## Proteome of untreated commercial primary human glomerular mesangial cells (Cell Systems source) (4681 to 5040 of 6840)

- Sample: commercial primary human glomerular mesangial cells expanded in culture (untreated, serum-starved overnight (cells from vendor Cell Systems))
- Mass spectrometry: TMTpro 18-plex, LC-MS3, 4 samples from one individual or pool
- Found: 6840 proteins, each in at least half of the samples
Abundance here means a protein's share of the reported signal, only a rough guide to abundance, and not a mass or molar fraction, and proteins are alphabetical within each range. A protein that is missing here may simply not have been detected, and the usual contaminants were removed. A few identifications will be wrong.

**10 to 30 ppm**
Gene,Protein
AAGAB,Alpha- and gamma-adaptin-binding protein p34
AAMP,Angio-associated migratory cell protein
ABCB6,ATP-binding cassette sub-family B member 6
ABHD11,sn-1-specific diacylglycerol lipase ABHD11
ACP6,Lysophosphatidic acid phosphatase type 6
ADAMTSL1,ADAMTS-like protein 1
AGA,N(4)-(beta-N-acetylglucosaminyl)-L-asparaginase
AGO3,Protein argonaute-3
ALAS1,"5-aminolevulinate synthase, non-specific, mitochondrial"
ALG11,"GDP-Man:Man(3)GlcNAc(2)-PP-Dol alpha-1,2-mannosyltransferase"
ANKRD52,Serine/threonine-protein phosphatase 6 regulatory ankyrin repeat subunit C
ANTXR1,Anthrax toxin receptor 1
AP4B1,AP-4 complex subunit beta-1
AP4M1,AP-4 complex subunit mu-1
APBB1,Amyloid beta precursor protein binding family B member 1
APC,Adenomatous polyposis coli protein
APOE,Apolipoprotein E
ARGLU1,Arginine and glutamate-rich protein 1
ARHGEF10L,Rho guanine nucleotide exchange factor 10-like protein
ARHGEF28,Rho guanine nucleotide exchange factor 28
ARPP19,cAMP-regulated phosphoprotein 19
ATAD2,ATPase family AAA domain-containing protein 2
ATF2,Cyclic AMP-dependent transcription factor ATF-2
ATP9B,Probable phospholipid-transporting ATPase IIB
B3GALT6,"Beta-1,3-galactosyltransferase 6"
BANF1,Barrier-to-autointegration factor
BBS7,BBSome complex member BBS7
BCL2L2,Bcl-2-like protein 2
BICD1,Protein bicaudal D homolog 1
BLTP3A,Bridge-like lipid transfer protein family member 3A
BRF1,Transcription factor IIIB 90 kDa subunit
BRK1,Protein BRICK1
BTD,Biotinidase
CA13,Carbonic anhydrase 13
CABIN1,Calcineurin-binding protein cabin-1
CAMLG,Guided entry of tail-anchored proteins factor CAMLG
CCBE1,Collagen and calcium-binding EGF domain-containing protein 1
CCDC127,Coiled-coil domain-containing protein 127
CCDC137,Coiled-coil domain-containing protein 137
CCDC85C,Coiled-coil domain-containing protein 85C
CCNK,Cyclin-K
CDIPT,CDP-diacylglycerol--inositol 3-phosphatidyltransferase
CDK16,Cyclin-dependent kinase 16
CEP135,Centrosomal protein of 135 kDa
CEP290,Centrosomal protein of 290 kDa
CEP76,Centrosomal protein of 76 kDa
CFAP298,Cilia- and flagella-associated protein 298
CHD3,Chromodomain-helicase-DNA-binding protein 3
CHMP7,Charged multivesicular body protein 7
CHPF,Chondroitin sulfate synthase 2
CHST14,Carbohydrate sulfotransferase 14
CHSY1,Chondroitin sulfate synthase 1
CKAP2,Cytoskeleton-associated protein 2
CLEC3B,Tetranectin
CLK3,Dual specificity protein kinase CLK3
CNNM2,Metal transporter CNNM2
COQ6,"Ubiquinone biosynthesis monooxygenase COQ6, mitochondrial"
CPSF4,Cleavage and polyadenylation specificity factor subunit 4
CRTC2,CREB-regulated transcription coactivator 2
CST3,Cystatin-C
CWF19L2,CWF19-like protein 2
CYB5B,Cytochrome b5 type B
CYP2U1,Cytochrome P450 2U1
DALRD3,DALR anticodon-binding domain-containing protein 3
DAXX,Death domain-associated protein 6
DAZAP1,DAZ-associated protein 1
DCAF11,DDB1- and CUL4-associated factor 11
DCAF16,DDB1- and CUL4-associated factor 16
DCAF6,DDB1- and CUL4-associated factor 6
DCP1B,mRNA-decapping enzyme 1B
DDA1,DET1- and DDB1-associated protein 1
DDRGK1,DDRGK domain-containing protein 1
DDX31,ATP-dependent DNA helicase DDX31
DERL2,Derlin-2
DHTKD1,2-oxoadipate dehydrogenase complex component E1
DOCK4,Dedicator of cytokinesis protein 4
DPH1,2-(3-amino-3-carboxypropyl)histidine synthase subunit 1
DPH6,Diphthine--ammonia ligase
EI24,Etoposide-induced protein 2.4 homolog
EIF4ENIF1,Eukaryotic translation initiation factor 4E transporter
ELP4,Elongator complex protein 4
EP300,Histone acetyltransferase p300
EPHB3,Ephrin type-B receptor 3
EPN2,Epsin-2
ERCC5,DNA excision repair protein ERCC-5
EXOSC9,Exosome complex component RRP45
EXTL2,Exostosin-like 2
F3,Tissue factor
FAM162A,Protein FAM162A
FBXO11,F-box only protein 11
FBXW8,F-box/WD repeat-containing protein 8
FEZ2,Fasciculation and elongation protein zeta-2
FGD1,"FYVE, RhoGEF and PH domain-containing protein 1"
FIP1L1,Pre-mRNA 3'-end-processing factor FIP1
FKBP2,Peptidyl-prolyl cis-trans isomerase FKBP2
FLCN,Folliculin
FOXK1,Forkhead box protein K1
FOXP1,Forkhead box protein P1
FRMD4A,FERM domain-containing protein 4A
FYTTD1,UAP56-interacting factor
GAN,Gigaxonin
GARRE1,Granule associated Rac and RHOG effector protein 1
GAS2L1,GAS2-like protein 1
GAS6,Growth arrest-specific protein 6
GATD1,Glutamine amidotransferase-like class 1 domain-containing protein 1
GDE1,Glycerophosphodiester phosphodiesterase 1
GET4,Golgi to ER traffic protein 4 homolog
GGT5,Glutathione hydrolase 5 proenzyme
GINS4,DNA replication complex GINS protein SLD5
GLE1,mRNA export factor GLE1
GLT8D2,Glycosyltransferase 8 domain-containing protein 2
GMIP,GEM-interacting protein
GNAI1,Guanine nucleotide-binding protein G(i) subunit alpha-1
GSK3A,Glycogen synthase kinase-3 alpha
GSTCD,Glutathione S-transferase C-terminal domain-containing protein
GTF2H2,General transcription factor IIH subunit 2
GTPBP10,GTP-binding protein 10
H1-0,Histone H1.0
HACD3,Very-long-chain (3R)-3-hydroxyacyl-CoA dehydratase 3
HAUS3,HAUS augmin-like complex subunit 3
HAUS6,HAUS augmin-like complex subunit 6
HAX1,HCLS1-associated protein X-1
HDHD3,Haloacid dehalogenase-like hydrolase domain-containing protein 3
HEATR6,HEAT repeat-containing protein 6
HECA,Headcase protein homolog
HELLS,Lymphoid-specific helicase
HLA-A,"HLA class I histocompatibility antigen, A alpha chain"
HNRNPA1L2,Heterogeneous nuclear ribonucleoprotein A1-like 2
IFT88,Intraflagellar transport protein 88 homolog
IGFBP4,Insulin-like growth factor-binding protein 4
IKBKE,Inhibitor of nuclear factor kappa-B kinase subunit epsilon
IPO13,Importin-13
IRF9,Interferon regulatory factor 9
ISG20L2,Interferon-stimulated 20 kDa exonuclease-like 2
ITCH,E3 ubiquitin-protein ligase Itchy homolog
ITGA6,Integrin alpha-6
ITPK1,Inositol-tetrakisphosphate 1-kinase
ITPKC,Inositol-trisphosphate 3-kinase C
JAK2,Tyrosine-protein kinase JAK2
KATNIP,Katanin-interacting protein
KBTBD2,Kelch repeat and BTB domain-containing protein 2
KCTD3,BTB/POZ domain-containing protein KCTD3
KCTD9,BTB/POZ domain-containing protein KCTD9
KDM1B,Lysine-specific histone demethylase 2
KIAA0513,Uncharacterized protein KIAA0513
KIAA1143,Uncharacterized protein KIAA1143
KIFAP3,Kinesin-associated protein 3
KLHL21,Kelch-like protein 21
KLHL9,Kelch-like protein 9
LAMA3,Laminin subunit alpha-3
LATS1,Serine/threonine-protein kinase LATS1
LGALS8,Galectin-8
LIAT1,Protein LIAT1
LMF1,Lipase maturation factor 1
LRIF1,Ligand-dependent nuclear receptor-interacting factor 1
LRRC17,Leucine-rich repeat-containing protein 17
LRRC8C,Volume-regulated anion channel subunit LRRC8C
LSM8,U6 snRNA-associated Sm-like protein LSm8
LUC7L3,Luc7-like protein 3
MAN1A1,"Mannosyl-oligosaccharide 1,2-alpha-mannosidase IA"
MAPKAPK3,MAP kinase-activated protein kinase 3
MAST4,Microtubule-associated serine/threonine-protein kinase 4
MBD2,Methyl-CpG-binding domain protein 2
MCM3AP,Germinal-center associated nuclear protein
MEAF6,Chromatin modification-related protein MEAF6
MED13L,Mediator of RNA polymerase II transcription subunit 13-like
MEF2D,Myocyte-specific enhancer factor 2D
MEGF6,Multiple epidermal growth factor-like domains protein 6
METAP2,Methionine aminopeptidase 2
METTL14,N(6)-adenosine-methyltransferase non-catalytic subunit METTL14
METTL5,rRNA N(6)-adenosine-methyltransferase METTL5
MGAT2,"Alpha-1,6-mannosyl-glycoprotein 2-beta-N-acetylglucosaminyltransferase"
MICU1,"Calcium uptake protein 1, mitochondrial"
MIDEAS,Mitotic deacetylase-associated SANT domain protein
MIEF1,Mitochondrial dynamics protein MIEF1
MPG,DNA-3-methyladenine glycosylase
MRPL13,Large ribosomal subunit protein uL13m
MRPL16,Large ribosomal subunit protein uL16m
MRPL30,Large ribosomal subunit protein uL30m
MRPL57,Large ribosomal subunit protein mL63
MRPS12,Small ribosomal subunit protein uS12m
MRPS31,Small ribosomal subunit protein mS31
MRPS6,Small ribosomal subunit protein bS6m
MRRF,"Ribosome-recycling factor, mitochondrial"
MRTFA,Myocardin-related transcription factor A
MSMO1,Methylsterol monooxygenase 1
MTA3,Metastasis-associated protein MTA3
MTIF3,"Translation initiation factor IF-3, mitochondrial"
MTRR,Methionine synthase reductase
MYD88,Myeloid differentiation primary response protein MyD88
MYPN,Myopalladin
N4BP1,NEDD4-binding protein 1
NAT1,Arylamine N-acetyltransferase 1
NCAPG2,Condensin-2 complex subunit G2
NCKIPSD,NCK-interacting protein with SH3 domain
NDUFB5,"NADH dehydrogenase [ubiquinone] 1 beta subcomplex subunit 5, mitochondrial"
NEFM,Neurofilament medium polypeptide
NFKBIB,NF-kappa-B inhibitor beta
NKIRAS2,NF-kappa-B inhibitor-interacting Ras-like protein 2
NOC4L,Nucleolar complex protein 4 homolog
NRM,Nurim
NSD2,Histone-lysine N-methyltransferase NSD2
NSD3,Histone-lysine N-methyltransferase NSD3
NSUN6,tRNA (cytosine(72)-C(5))-methyltransferase NSUN6
NT5DC3,5'-nucleotidase domain-containing protein 3
NTN4,Netrin-4
NUDT4,Diphosphoinositol polyphosphate phosphohydrolase 2
NUP35,Nucleoporin NUP35
OAS3,2'-5'-oligoadenylate synthase 3
OBI1,ORC ubiquitin ligase 1
ODR4,Protein odr-4 homolog
OLFML3,Olfactomedin-like protein 3
PAFAH2,"Platelet-activating factor acetylhydrolase 2, cytoplasmic"
PAK1,Serine/threonine-protein kinase PAK 1
PARP10,Protein mono-ADP-ribosyltransferase PARP10
PAWR,PRKC apoptosis WT1 regulator protein
PCDHGB6,Protocadherin gamma-B6
PCF11,Pre-mRNA cleavage complex 2 protein Pcf11
PDCD1LG2,Programmed cell death 1 ligand 2
PDPR,"Pyruvate dehydrogenase phosphatase regulatory subunit, mitochondrial"
PDSS2,All trans-polyprenyl-diphosphate synthase PDSS2
PGAP4,GPI-N-acetylgalactosamine transferase PGAP4
PHAX,Phosphorylated adapter RNA export protein
PHC3,Polyhomeotic-like protein 3
PHF20L1,PHD finger protein 20-like protein 1
PIAS3,E3 SUMO-protein ligase PIAS3
PID1,"PTB-containing, cubilin and LRP1-interacting protein"
PIGS,GPI-anchor transamidase component PIGS
PLA2G12A,Group XIIA secretory phospholipase A2
PLA2G15,Lysosomal phospholipase A and acyltransferase
PLPP6,Polyisoprenoid diphosphate/phosphate phosphohydrolase PLPP6
PLXNA2,Plexin-A2
PNO1,RNA-binding protein PNO1
POLD3,DNA polymerase delta subunit 3
POLE3,DNA polymerase epsilon subunit 3
POU2F2,"POU domain, class 2, transcription factor 2"
PPAN,Suppressor of SWI4 1 homolog
PPP1R12B,Protein phosphatase 1 regulatory subunit 12B
PPP4R2,Serine/threonine-protein phosphatase 4 regulatory subunit 2
PPP6R2,Serine/threonine-protein phosphatase 6 regulatory subunit 2
PRIM1,DNA primase small subunit
PRPF18,Pre-mRNA-splicing factor 18
PRRX1,Paired mesoderm homeobox protein 1
PRSS23,Serine protease 23
PTPN21,Tyrosine-protein phosphatase non-receptor type 21
RAB11FIP1,Rab11 family-interacting protein 1
RAB20,Ras-related protein Rab-20
RAB31,Ras-related protein Rab-31
RAB7B,Ras-related protein Rab-7b
RABL3,Rab-like protein 3
RAC2,Ras-related C3 botulinum toxin substrate 2
RALB,Ras-related protein Ral-B
RALGAPA1,Ral GTPase-activating protein subunit alpha-1
RASSF1,Ras association domain-containing protein 1
RBM7,RNA-binding protein 7
RDH13,Retinol dehydrogenase 13
REL,Proto-oncogene c-Rel
RETREG2,Reticulophagy regulator 2
RHPN2,Rhophilin-2
RNF25,E3 ubiquitin-protein ligase RNF25
RPAP2,Putative RNA polymerase II subunit B1 CTD phosphatase RPAP2
RPL29,Large ribosomal subunit protein eL29
RPP40,Ribonuclease P protein subunit p40
RPRD2,Regulation of nuclear pre-mRNA domain-containing protein 2
RPS19BP1,Active regulator of SIRT1
RPS6KB1,Ribosomal protein S6 kinase beta-1
RRM2,Ribonucleoside-diphosphate reductase subunit M2
RRN3,RNA polymerase I-specific transcription initiation factor RRN3
RRP36,Ribosomal RNA processing protein 36 homolog
SCAF8,SR-related and CTD-associated factor 8
SCAI,Protein SCAI
SCLY,Selenocysteine lyase
SCRN2,Secernin-2
SDF2L1,Stromal cell-derived factor 2-like protein 1
SELENOK,Selenoprotein K
SEMA3D,Semaphorin-3D
SERINC3,Serine incorporator 3
SF3A2,Splicing factor 3A subunit 2
SH2B1,SH2B adapter protein 1
SH3BP5,SH3 domain-binding protein 5
SH3GL2,Endophilin-A1
SIK3,Serine/threonine-protein kinase SIK3
SIRT2,NAD-dependent protein deacetylase sirtuin-2
SLC37A4,Glucose-6-phosphate exchanger SLC37A4
SLC44A2,Choline transporter-like protein 2
SLC9A1,Sodium/hydrogen exchanger 1
SLFN11,Schlafen family member 11
SNX17,Sorting nexin-17
SPPL2B,Signal peptide peptidase-like 2B
SRRM1,Serine/arginine repetitive matrix protein 1
SSBP3,Single-stranded DNA-binding protein 3
STK11IP,Serine/threonine-protein kinase 11-interacting protein
STK33,Serine/threonine-protein kinase 33
STRBP,Spermatid perinuclear RNA-binding protein
STRIP1,Striatin-interacting protein 1
STXBP5L,Syntaxin-binding protein 5-like
TAF7,Transcription initiation factor TFIID subunit 7
TARBP2,RISC-loading complex subunit TARBP2
TARS3,"Threonine--tRNA ligase 2, cytoplasmic"
TBPL1,TATA box-binding protein-like 1
TBPL2,TATA box-binding protein-like 2
TCF20,Transcription factor 20
TCP11L2,T-complex protein 11-like protein 2
TERF1,Telomeric repeat-binding factor 1
TFE3,Transcription factor E3
THBS3,Thrombospondin-3
THOC7,THO complex subunit 7
TLK1,Serine/threonine-protein kinase tousled-like 1
TMED8,Protein TMED8
TMEM106B,Transmembrane protein 106B
TMEM126A,Transmembrane protein 126A
TMEM185B,Transmembrane protein 185B
TMEM201,Transmembrane protein 201
TMEM237,Transmembrane protein 237
TMEM30A,Cell cycle control protein 50A
TP53,Cellular tumor antigen p53
TRADD,Tumor necrosis factor receptor type 1-associated DEATH domain protein
TRAF7,E3 ubiquitin-protein ligase TRAF7
TRAFD1,TRAF-type zinc finger domain-containing protein 1
TRIM41,E3 ubiquitin-protein ligase TRIM41
TRMT2A,tRNA (uracil-5-)-methyltransferase homolog A
TRPM4,Transient receptor potential cation channel subfamily M member 4
TSPAN4,Tetraspanin-4
TSR3,18S rRNA aminocarboxypropyltransferase
TUBB3,Tubulin beta-3 chain
TUBGCP4,Gamma-tubulin complex component 4
TUFT1,Tuftelin
TYW1,S-adenosyl-L-methionine-dependent tRNA 4-demethylwyosine synthase TYW1
UBE2G1,Ubiquitin-conjugating enzyme E2 G1
UBL3,Ubiquitin-like protein 3
UBL5,Ubiquitin-like protein 5
UBL7,Ubiquitin-like protein 7
UBN1,Ubinuclein-1
UBR7,Putative E3 ubiquitin-protein ligase UBR7
UCK2,Uridine-cytidine kinase 2
UNC119B,Protein unc-119 homolog B
UNC5B,Netrin receptor UNC5B
USP3,Ubiquitin carboxyl-terminal hydrolase 3
UST,Uronyl 2-sulfotransferase
VMA22,Vacuolar ATPase assembly protein VMA22
WIPI1,WD repeat domain phosphoinositide-interacting protein 1
WRN,Bifunctional 3'-5' exonuclease/ATP-dependent helicase WRN
WRNIP1,ATPase WRNIP1
YARS2,"Tyrosine--tRNA ligase, mitochondrial"
YEATS4,YEATS domain-containing protein 4
ZBTB20,Zinc finger and BTB domain-containing protein 20
ZBTB38,Zinc finger and BTB domain-containing protein 38
ZCCHC9,Zinc finger CCHC domain-containing protein 9
ZEB2,Zinc finger E-box-binding homeobox 2
ZFP36L2,mRNA decay activator protein ZFP36L2
ZFYVE21,Zinc finger FYVE domain-containing protein 21
ZKSCAN1,Zinc finger protein with KRAB and SCAN domains 1
ZNF143,Zinc finger protein 143
ZNF512,Zinc finger protein 512
ZNF512B,Zinc finger protein 512B
ZNF644,Zinc finger protein 644
ZNF827,Zinc finger protein 827
ZNG1B,Zinc-regulated GTPase metalloprotein activator 1B
ZNRD2,Protein ZNRD2
ZWILCH,Protein zwilch homolog